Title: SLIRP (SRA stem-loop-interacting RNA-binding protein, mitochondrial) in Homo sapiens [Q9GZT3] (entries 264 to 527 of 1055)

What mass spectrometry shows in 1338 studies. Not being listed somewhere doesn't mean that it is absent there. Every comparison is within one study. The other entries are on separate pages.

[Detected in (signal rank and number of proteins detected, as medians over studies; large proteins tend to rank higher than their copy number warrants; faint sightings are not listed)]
thyroid | rank 580 of 2200 (1 study)
HMy2.C1R cells | rank 1100 of 7700 (1 study)
MCF7 cells | rank 850 of 4600 (28 studies, middle half 450 to 1100)
A549-ACE2 cells (Homo sapiens with Severe acute respiratory syndrome coronavirus 2) | rank 940 of 5700 (3 studies, 480 to 1200)
KM12 cells | rank 930 of 5500 (2 studies, 630 to 1200)
SK-N-SH cells (Homo sapiens with West Nile virus) | rank 710 of 3200 (1 study)
AML cells | rank 960 of 5800 (4 studies, 630 to 1600)
prostate tumor orthograft (Homo sapiens with Mus musculus) | rank 680 of 3000 (1 study)
skull bone marrow | rank 830 of 4300 (1 study)
LN-18 cells | rank 600 of 2300 (1 study)
WM-266-4 cells | rank 620 of 2500 (1 study)
parietal cortex | rank 770 of 3700 (1 study)
OVCAR-8 cells | rank 980 of 6000 (3 studies, 640 to 2500)
UM-UC-3 cells | rank 810 of 4100 (2 studies, 760 to 870)
MEL202 R625G-DEG cells | rank 1100 of 7900 (1 study)
astrocytes (Homo sapiens with Severe acute respiratory syndrome coronavirus 2) | rank 950 of 5600 (1 study)
NB4 cells | rank 890 of 4900 (2 studies, 580 to 1200)
A549-ACE2 cells | rank 960 of 5700 (3 studies, 540 to 990)
SK-N-SH cells (Homo sapiens with Severe acute respiratory syndrome coronavirus 2) | rank 860 of 4600 (1 study)
heart | rank 750 of 3500 (4 studies, 260 to 1500)
left atrium | rank 930 of 5300 (1 study)
Huh7 cells (Homo sapiens with MERS coronavirus) | rank 1100 of 6900 (1 study)
TT cells | rank 1100 of 8100 (1 study)
A431/CCKBR cells | rank 760 of 3500 (1 study)
AGS cells | rank 930 of 5300 (3 studies, 840 to 1100)
duodenum | rank 500 of 1500 (1 study)
CD4+ CAR-T cells | rank 920 of 5100 (1 study)
H4 neuroglioma cells | rank 760 of 3500 (1 study)
Ewing sarcoma cells | rank 1100 of 7300 (1 study)
tumor pericytes | rank 970 of 5600 (1 study)
iPSC-derived midbrain dopaminergic neurons | rank 1100 of 6800 (2 studies, 770 to 1400)
HSC-6 cells | rank 740 of 3200 (1 study)
U1 cells (Homo sapiens with Human immunodeficiency virus 1) | rank 1000 of 6400 (1 study)
451Lu cells | rank 820 of 4000 (1 study)
IMR-90 cells | rank 1100 of 7500 (1 study)
neural stem cells | rank 1200 of 8400 (2 studies, 840 to 1600)
A375R cells | rank 990 of 5600 (1 study)
HEL cells | rank 980 of 5500 (1 study)
LOUCY cells | rank 800 of 3600 (1 study)
LUHMES cells | rank 910 of 4700 (2 studies, 530 to 1300)
SW1463 cells | rank 1200 of 8600 (1 study)
HMEC-1 cells | rank 780 of 3300 (1 study)
Hep3B2.1-7 cells | rank 1100 of 6600 (1 study)
MCF7-TR cells | rank 480 of 1300 (1 study)
BeWo b30 cells | rank 860 of 4000 (1 study)
mammary xenograft tumor (Homo sapiens with Mus musculus) | rank 1200 of 8100 (1 study)
esophagus | rank 930 of 4600 (4 studies, 850 to 2400)
cardiac organoids | rank 990 of 5200 (2 studies, 580 to 1400)
ECRF24 cells | rank 790 of 3300 (1 study)
Caco-2 cells (Homo sapiens with Severe acute respiratory syndrome coronavirus 2) | rank 980 of 5100 (4 studies, 420 to 1800)
Caco-2 cells | rank 930 of 4500 (7 studies, 450 to 1400)
ovarian clear cell carcinoma cells | rank 1100 of 6100 (1 study)
H1688 cells | rank 650 of 2200 (1 study)
keratinocytes | rank 890 of 4100 (6 studies, 590 to 1100)
Jurkat cells | rank 1100 of 6200 (17 studies, middle half 680 to 1700)
MDA-MB-436 cells | rank 570 of 1600 (1 study)
LS180 cells | rank 1500 of 11000 (1 study)
EGI-1 cells | rank 1100 of 5800 (1 study)
NCI-H2030 cells | rank 1100 of 5600 (2 studies, 690 to 1400)
MCF7 and T47D cells | rank 1200 of 7400 (1 study)
diffuse intrinsic pontine glioma cells | rank 720 of 2600 (1 study)
Ewing sarcoma xenograft tumors (Homo sapiens with Mus musculus) | rank 1100 of 5600 (1 study)
HSB-2 cells | rank 820 of 3300 (1 study)
Hs 766T cells | rank 700 of 2400 (2 studies, 580 to 810)
NCI-H1975 cells | rank 1100 of 5500 (2 studies, 730 to 1400)
SUM159PT cells | rank 1100 of 5600 (6 studies, 420 to 1600)
DKFZ-BT66 cells | rank 1100 of 5700 (1 study)
OCI-AML2 cells | rank 1000 of 5200 (2 studies, 910 to 1200)
bladder cancer cell lines | rank 1000 of 4900 (1 study)
A375 cells | rank 1100 of 6000 (13 studies, middle half 960 to 1500)
medulloblastoma tumor | rank 1300 of 8300 (1 study)
Huh7 xenograft tumor (Homo sapiens with Mus musculus) | rank 960 of 4400 (1 study)
A549 cells (Homo sapiens with Influenza A virus) | rank 1200 of 7100 (4 studies, 630 to 2100)
colon cancer cells | rank 1100 of 6100 (1 study)
brain microvascular endothelial cells | rank 1000 of 4900 (5 studies, 860 to 1300)
bone marrow | rank 910 of 3800 (2 studies, 880 to 940)
heart left ventricle | rank 960 of 4300 (4 studies, 620 to 1000)
C1R cells | rank 690 of 2200 (1 study)
vertebra | rank 1100 of 5700 (1 study)
Kasumi-1 cells | rank 990 of 4500 (3 studies, 570 to 1100)
U2OS cells | rank 1000 of 5000 (19 studies, middle half 720 to 1400)
T cells | rank 920 of 3900 (6 studies, 620 to 1700)
293T cells | rank 1100 of 5400 (2 studies, 950 to 1200)
A549 cells (Homo sapiens with Human adenovirus C serotype 5) | rank 1100 of 5600 (1 study)
MDA-MB-468 cells | rank 1100 of 5600 (5 studies, 640 to 1500)
nasal epithelium ALI culture (Homo sapiens with Severe acute respiratory syndrome coronavirus 2) | rank 980 of 4300 (1 study)
T2 cells | rank 1000 of 4700 (1 study)
umbilical vein endothelial cells | rank 1100 of 5400 (5 studies, 900 to 1900)
C-28/I2 cells | rank 930 of 3800 (1 study)
liver sinusoidal endothelial cells | rank 1200 of 6800 (1 study)
LGG275 astrocytoma cells | rank 1100 of 5300 (1 study)
CD4+ T cells | rank 1100 of 5200 (4 studies, 310 to 1600)
RCC4 cells | rank 1200 of 6300 (1 study)
LS174T cells | rank 1000 of 4700 (2 studies, 670 to 1400)
cerebral organoids | rank 1200 of 6100 (7 studies, 690 to 1700)
Huh7 cells (Homo sapiens with SARS coronavirus) | rank 1200 of 6500 (1 study)
induced neurons | rank 1200 of 5900 (5 studies, 560 to 1500)
kidney tubular epithelial cells | rank 1500 of 9200 (1 study)
chorionic villus | rank 400 of 680 (1 study)
CD34+ hematopoietic stem/progenitor cells | rank 1300 of 7000 (1 study)
U251 cells | rank 1100 of 5400 (3 studies, 830 to 1300)
EA.hy926 cells | rank 1400 of 7900 (2 studies, 1300 to 1500)
pericytes (Homo sapiens with Severe acute respiratory syndrome coronavirus 2) | rank 1200 of 6500 (1 study)
MDA-MB-231 cells | rank 1000 of 4600 (34 studies, middle half 700 to 1300)
SKOV3-IP1 cells | rank 1200 of 6300 (1 study)
alveolar type 2 epithelial cells | rank 790 of 2600 (1 study)
pancreatic cancer cell lines | rank 920 of 3500 (1 study)
ascending colon | rank 740 of 2300 (1 study)
nasal epithelium ALI culture | rank 1000 of 4300 (1 study)
small intestine epithelium | rank 460 of 890 (1 study)
primary hepatocytes | rank 1100 of 4900 (3 studies, 1000 to 1100)
Expi293F cells | rank 910 of 3400 (1 study)
hepatic stellate cells | rank 1300 of 6400 (1 study)
A549 cells (Homo sapiens with Severe acute respiratory syndrome coronavirus 2) | rank 1000 of 4100 (4 studies, 470 to 1300)
CHME3 cells | rank 960 of 3800 (1 study)
hTERT RPE-1 cells | rank 1300 of 7100 (3 studies, 870 to 2000)
intestinal organoid monolayers (Homo sapiens with microbial community) | rank 1300 of 6300 (1 study)
SF188 cells | rank 830 of 2800 (1 study)
HaCaT cells | rank 790 of 2500 (9 studies, middle half 620 to 1100)
granulosa cells | rank 1000 of 4000 (4 studies, 650 to 1700)
MelJuSo cells | rank 1100 of 5000 (2 studies, 1100 to 1200)
MOLT-16 cells | rank 920 of 3400 (1 study)
OECM-1 cells | rank 1300 of 6700 (1 study)
trophectoderm stem cells | rank 870 of 3000 (1 study)
patient-derived tumoroids | rank 1300 of 6600 (1 study)
SW480 and SW620 cells | rank 970 of 3700 (1 study)
RMG-1 cells | rank 810 of 2500 (1 study)
bone marrow mesenchymal stem cells | rank 1000 of 4000 (3 studies, 590 to 2600)
naive pluripotent stem cells | rank 1000 of 4300 (1 study)
valve interstitial cells | rank 1400 of 7600 (1 study)
LP-1 cells | rank 1400 of 8100 (1 study)
dermal microvascular endothelial cells | rank 1300 of 6700 (2 studies, 480 to 2200)
peripheral blood leukocytes | rank 1000 of 4100 (1 study)
KARPAS-45 cells | rank 940 of 3400 (1 study)
iPSC-derived podocytes | rank 940 of 3400 (1 study)
skin organoid epidermis | rank 1400 of 7100 (1 study)
HGEK-16 gingival keratinocytes (Homo sapiens with Aggregatibacter aphrophilus with Aggregatibacter actinomycetemcomitans) | rank 940 of 3300 (1 study)
KGN cells | rank 1000 of 4100 (3 studies, 970 to 1500)
pericytes (Homo sapiens with Human immunodeficiency virus 1 with Severe acute respiratory syndrome coronavirus 2) | rank 1300 of 6500 (1 study)
1321N1 cells | rank 1700 of 11000 (1 study)
H4 cells | rank 1200 of 5100 (1 study)
hepatocytes | rank 1000 of 3800 (6 studies, 640 to 1300)
MNT-1 cells | rank 1200 of 5800 (2 studies, 1200 to 1300)
melanoma | rank 1400 of 7300 (3 studies, 550 to 1900)
subcutaneous adipose tissue | rank 1100 of 4800 (2 studies, 450 to 1800)
MKN cells | rank 780 of 2200 (1 study)
stem cell-derived cerebral organoids | rank 1200 of 5600 (1 study)
T47D cells | rank 1100 of 4300 (8 studies, middle half 770 to 1200)
AC16 cells | rank 1300 of 6500 (2 studies, 1200 to 1500)
RD cells (Homo sapiens with Enterovirus A71) | rank 850 of 2600 (1 study)
substantia nigra | rank 1200 of 4800 (3 studies, 1000 to 1500)
SW1990 cells | rank 1400 of 7000 (1 study)
left atrial appendage | rank 780 of 2200 (1 study)
glioblastoma cells | rank 1300 of 6400 (5 studies, 710 to 3000)
head and neck squamous cell carcinoma tumor | rank 1600 of 9200 (1 study)
THP-1 macrophages | rank 1100 of 4000 (10 studies, middle half 910 to 1300)
CD34+ bone marrow cells | rank 1100 of 4100 (1 study)
type 1 skeletal muscle fibers | rank 730 of 1900 (1 study)
SeAx cells | rank 990 of 3500 (1 study)
LS1034 cells | rank 1500 of 7900 (1 study)
SUP-T1 cells | rank 880 of 2700 (2 studies, 860 to 890)
BPH1 cells | rank 670 of 1600 (1 study)
SCC61 cells | rank 970 of 3300 (1 study)
bone marrow leukemic blasts | rank 790 of 2200 (1 study)
esophageal epithelium | rank 850 of 2500 (1 study)
dermal fibroblasts | rank 1300 of 5300 (10 studies, middle half 1200 to 1600)
prostate | rank 1200 of 4700 (2 studies, 790 to 1600)
brainstem organoids | rank 940 of 3000 (1 study)
gastric tumor tissue | rank 670 of 1500 (1 study)
colon | rank 1100 of 4400 (7 studies, 730 to 1600)
kidney | rank 960 of 3100 (8 studies, middle half 630 to 1100)
Ishikawa cells | rank 1300 of 5400 (2 studies, 840 to 1700)
HEK293T cells (Homo sapiens with Human immunodeficiency virus 2) | rank 500 of 810 (1 study)
SW1710 cells | rank 880 of 2500 (1 study)
bronchial epithelial cells | rank 1100 of 3700 (3 studies, 650 to 1500)
HGEK-16 gingival keratinocytes | rank 970 of 3100 (1 study)
sensorimotor cortex | rank 990 of 3200 (1 study)
BEAS-2B cells | rank 1300 of 5100 (2 studies, 840 to 1700)
HFF-1 cells (Homo sapiens with Human betaherpesvirus 5) | rank 1200 of 5100 (1 study)
OPM-2 cells | rank 1600 of 8100 (1 study)
HT-1080 cells | rank 1200 of 5000 (5 studies, 430 to 1800)
HGEK-16 gingival keratinocytes (Homo sapiens with Aggregatibacter aphrophilus) | rank 1000 of 3300 (1 study)
medulloblastoma | rank 1600 of 7700 (2 studies, 1300 to 1800)
HK-2 cells (Homo sapiens with Severe acute respiratory syndrome coronavirus 2) | rank 1200 of 4300 (1 study)
LNCaP-abl cells | rank 770 of 1900 (1 study)
hepatic progenitor cells | rank 1000 of 3400 (1 study)
iPS cells | rank 1100 of 3800 (4 studies, 730 to 1400)
colorectal tumor | rank 1100 of 4000 (5 studies, 900 to 1600)
Caki-1 cells | rank 840 of 2200 (3 studies, 580 to 1400)
NCI-H1650 cells | rank 1000 of 3300 (1 study)
intracellular in epithelial cells (Pseudomonas aeruginosa with Homo sapiens) | rank 1200 of 4200 (1 study)
lung airway cells | rank 690 of 1500 (1 study)
H292 cells | rank 740 of 1700 (1 study)
ABC-1 cells | rank 1000 of 3300 (1 study)
fibroblasts | rank 1400 of 5700 (6 studies, 780 to 3300)
K029A cells | rank 1500 of 6600 (1 study)
DAOY cells | rank 1400 of 5900 (2 studies, 860 to 1900)
ALL-SIL cells | rank 1000 of 3300 (1 study)
HepaRG cells | rank 850 of 2200 (3 studies, 600 to 1200)
WaGa cells (Homo sapiens with Merkel cell polyomavirus) | rank 1200 of 4200 (1 study)
HPAC cells | rank 900 of 2400 (3 studies, 540 to 2000)
peripheral blood leukemia cells | rank 1400 of 5600 (3 studies, 1100 to 1500)
BT40 cells | rank 1300 of 4600 (1 study)
peripheral blood AML blasts | rank 1400 of 5500 (1 study)
UMRC-2 cells | rank 910 of 2400 (1 study)
RPTEC/TERT1 cells | rank 1100 of 3300 (2 studies, 740 to 1400)
SaOS-2 cells | rank 1400 of 5400 (2 studies, 1200 to 1500)
astrocytes | rank 1200 of 4000 (3 studies, 600 to 1300)
hippocampal graft (Homo sapiens with Mus musculus) | rank 1600 of 7600 (1 study)
myocardium | rank 1000 of 2800 (1 study)
Panc 10.05 cells | rank 1400 of 5500 (1 study)
brain | rank 1300 of 4700 (5 studies, 820 to 2400)
cancer cell lines | rank 1600 of 6900 (2 studies, 1400 to 1700)
epidermis | rank 930 of 2400 (2 studies, 810 to 1100)
786-O cells | rank 880 of 2200 (1 study)
liver spheroids | rank 1500 of 5900 (1 study)
triple-negative breast cancer cells | rank 900 of 2300 (1 study)
iPSC-derived midbrain progenitor cells | rank 1500 of 6700 (1 study)
SNU-C5 cells (Homo sapiens with Escherichia coli) | rank 1800 of 9100 (1 study)
brain endothelial cells | rank 1800 of 8500 (1 study)
RPE1 cells | rank 1100 of 3000 (5 studies, 870 to 1500)
ileum | rank 1100 of 3500 (1 study)
frontal cortex | rank 1200 of 4100 (3 studies, 1100 to 2000)
iPSC-derived macrophages | rank 1300 of 4500 (4 studies, 530 to 1500)
acute myeloid leukemia cells | rank 1300 of 4300 (1 study)
kidney cortex | rank 1300 of 4600 (2 studies, 1000 to 1600)
OE19 cells | rank 1100 of 3200 (1 study)
thoracic aorta | rank 1600 of 6800 (1 study)
SNU-C5 cells | rank 1700 of 8000 (1 study)
ReN-derived astrocytes | rank 940 of 2300 (1 study)
HGEK-16 gingival keratinocytes (Homo sapiens with Aggregatibacter actinomycetemcomitans) | rank 1100 of 3300 (1 study)
right atrial appendage | rank 1200 of 3900 (1 study)
TEX cells | rank 1600 of 6800 (1 study)
lung endothelial cells | rank 1800 of 8500 (1 study)
kidney organoids | rank 1200 of 3800 (2 studies, 1000 to 1400)
Huh-7 Lunet cells | rank 1000 of 2700 (1 study)
lentoid bodies | rank 1800 of 8700 (1 study)
kidney endothelial cells | rank 1800 of 8500 (1 study)
PC-3 and PC-3M cells | rank 1000 of 2600 (1 study)
HCC1937 cells | rank 1300 of 4100 (1 study)
iPSC-derived neurons | rank 1600 of 6800 (6 studies, 570 to 2500)
KMS-34 cells | rank 1300 of 4700 (1 study)
pancreas | rank 1200 of 3600 (6 studies, 470 to 1600)
coronary artery endothelial cells | rank 1200 of 3900 (4 studies, 580 to 1400)
GP2d cells | rank 1600 of 6200 (1 study)
liver metastasis | rank 1700 of 7000 (1 study)
glioma stem cells | rank 1700 of 7000 (3 studies, 1200 to 2000)
frontal lobe | rank 1100 of 3000 (1 study)
A549 cells (Homo sapiens with Simian adenovirus Y25 with Severe acute respiratory syndrome coronavirus 2) | rank 1600 of 6400 (1 study)
HCA2 fibroblasts | rank 890 of 2000 (1 study)
muscle-tendon tissue | rank 1100 of 3000 (1 study)
pancreatic islets | rank 1400 of 4700 (3 studies, 1200 to 1500)
foreskin fibroblasts | rank 1100 of 3000 (3 studies, 1100 to 3900)
THP-1 cells (Homo sapiens with Mycobacterium marinum) | rank 1100 of 3100 (1 study)
skin fibroblasts | rank 1300 of 4100 (8 studies, middle half 1100 to 1400)
type 2 skeletal muscle fibers | rank 890 of 1900 (1 study)
endothelial cells | rank 1100 of 2700 (2 studies, 320 to 1800)
cerebral cortex | rank 1500 of 5500 (5 studies, 1100 to 2200)
lung | rank 1500 of 5300 (6 studies, 1200 to 2200)
middle temporal gyrus | rank 1200 of 3200 (1 study)
fibroblasts (Homo sapiens with Human betaherpesvirus 5) | rank 1700 of 6900 (1 study)
SNU-423 cells | rank 1700 of 6600 (1 study)
neuroepithelial stem cells | rank 1200 of 3200 (1 study)
oocytes | rank 910 of 1900 (1 study)